# CABP7 – Calcium-binding protein 7, Homo sapiens

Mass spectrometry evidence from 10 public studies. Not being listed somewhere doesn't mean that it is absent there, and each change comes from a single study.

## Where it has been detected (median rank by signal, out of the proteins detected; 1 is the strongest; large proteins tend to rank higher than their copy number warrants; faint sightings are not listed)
- NCI-H2030 cells | #1100 of 7900 (1 study)
- MelJuSo cells | #2200 of 6700 (1 study)
- BLM cells | #2500 of 7700 (1 study)
- NCI-H1975 cells | #3200 of 7900 (1 study)
- WM239A cells | #3600 of 7200 (1 study)
- kidney tubular epithelial cells | #4200 of 9200 (1 study)

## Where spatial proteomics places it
- nucleus (UniProt gives Golgi and cytoplasm) | NCI-H1568 cells, NCI-H1975 cells, NCI-H2009 cells, NCI-H727 cells

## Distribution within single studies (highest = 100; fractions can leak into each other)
- NCI-H2030 cells 100, BLM cells 31, NCI-H1975 cells 21

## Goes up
- acetaminophen vs DMSO vehicle — human HepG2 hepatoma cells — 1.7× (n=3)
- LNCaP prostate cancer cells vs benign RWPE-1 cells, both in MEM — human LNCaP prostate cancer cells vs human RWPE-1 benign prostate epithelial cells — 2.4× (n=3)
- signet ring carcinoma cells vs non-cancerous epithelial cells — laser-microdissected cells from formalin-fixed prostate tissue of a patient with signet ring cell carcinoma — 4.3× (n=3)

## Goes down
- rosiglitazone vs solvent control — adipocytes differentiated in culture from stromal vascular fraction cells of human subcutaneous adipose tissue — 2.7× (n=7)
- MG132 vs DMSO in cysteine-free medium — human HEK293T cells — 1.8× (n=4)